== GOLGA5 (Golgin A5), Canis lupus ==

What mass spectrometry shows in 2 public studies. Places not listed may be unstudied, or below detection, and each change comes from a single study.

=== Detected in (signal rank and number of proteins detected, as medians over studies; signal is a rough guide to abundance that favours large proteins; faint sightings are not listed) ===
* endothelial colony-forming cells	rank 3000 of 7200 (1 study)

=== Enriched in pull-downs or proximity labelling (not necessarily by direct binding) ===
* claudin 12 pull-down vs GFP alone — anti-GFP pull-downs from MDCK-C7 cells expressing tagged human claudins or GFP — 2.7x (n=4)
* claudin 5 pull-down vs GFP alone — anti-GFP pull-downs from MDCK-C7 cells expressing tagged human claudins or GFP — 3.1x (n=4)